Title: Arabidopsis thaliana PBC1 (Proteasome subunit beta type-3-A)

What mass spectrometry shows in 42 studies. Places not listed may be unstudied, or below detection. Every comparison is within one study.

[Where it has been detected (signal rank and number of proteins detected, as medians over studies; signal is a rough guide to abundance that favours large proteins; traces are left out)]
• seed: no. 610 of 4600 (2 studies, 580 to 640)
• root: no. 650 of 4800 (7 studies, 310 to 1800)
• leaf epidermis: no. 900 of 3700 (1 study)
• leaf epidermis (Arabidopsis thaliana with Fusarium graminearum): no. 900 of 3600 (1 study)
• shoot: no. 1000 of 4400 (5 studies, 970 to 1200)
• rosette: no. 920 of 3100 (4 studies, 590 to 1700)
• cell suspension culture: no. 1300 of 4800 (1 study)
• seedling: no. 1100 of 3500 (12 studies, middle half 910 to 1200)
• whole plant: no. 1300 of 4800 (4 studies, 870 to 4500)
• mature pollen: no. 1200 of 3700 (1 study)
• seedling (Arabidopsis thaliana with Actinacidiphila bryophytorum): no. 1000 of 2400 (1 study)
• seedling (Arabidopsis thaliana with Actinacidiphila cocklensis): no. 1100 of 2400 (1 study)
• leaf: no. 1400 of 3200 (5 studies, 920 to 2400)

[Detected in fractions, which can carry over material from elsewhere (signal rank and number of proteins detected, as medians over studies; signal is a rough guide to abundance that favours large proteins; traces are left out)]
• cell suspension culture, soluble fraction: no. 370 of 6000 (1 study)
• hypocotyl, cytosol: no. 600 of 2900 (1 study)
• seed, monosomes: no. 1800 of 6300 (1 study)

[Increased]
• pNHP2 line vs wild type [leaves of 28-day-old Arabidopsis thaliana plants]: 1.5-fold (n=3)

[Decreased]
• 24 h white light vs 0 h (etiolated) [whole seedlings of Arabidopsis thaliana Col-0 grown 3 days in the dark]: 1.7-fold (n=3)

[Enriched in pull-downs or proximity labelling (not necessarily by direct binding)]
• PAG1 pull-down vs untagged Col-0 control, both without ATP [affinity purifications from Arabidopsis thaliana seedlings]: 230-fold (n=3)
• RPT4a pull-down vs untagged Col-0 control, both without ATP [affinity purifications from Arabidopsis thaliana seedlings]: 15-fold (n=3)
• RPT4b pull-down vs untagged Col-0 control, both without ATP [affinity purifications from Arabidopsis thaliana seedlings]: 13-fold (n=3)
• RPT4a pull-down vs untagged Col-0 control, both with ATP [affinity purifications from Arabidopsis thaliana seedlings]: 7-fold (n=3)